**Oryza sativa SUS5, Sucrose synthase 5**

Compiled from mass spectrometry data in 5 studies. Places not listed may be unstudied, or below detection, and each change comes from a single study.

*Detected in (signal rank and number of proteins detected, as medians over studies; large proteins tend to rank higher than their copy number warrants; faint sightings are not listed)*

leaf [#730 of 6200 (5 studies, 630 to 3400)]
leaf (Oryza sativa with Magnaporthe oryzae) [#940 of 2300 (1 study)]
seed [#1800 of 6000 (1 study)]